== STIP1 (Stress induced phosphoprotein 1), Chlorocebus sabaeus ==

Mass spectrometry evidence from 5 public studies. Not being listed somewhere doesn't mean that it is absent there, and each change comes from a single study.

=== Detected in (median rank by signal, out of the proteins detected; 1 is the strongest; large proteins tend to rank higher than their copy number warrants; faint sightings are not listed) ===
Vero E6 cells; no. 110 of 5100 (2 studies, 93 to 120)
COS-7 cells; no. 240 of 7900 (1 study)
Vero E6 cells (Chlorocebus sabaeus with Severe acute respiratory syndrome coronavirus 2); no. 260 of 4300 (4 studies, 83 to 460)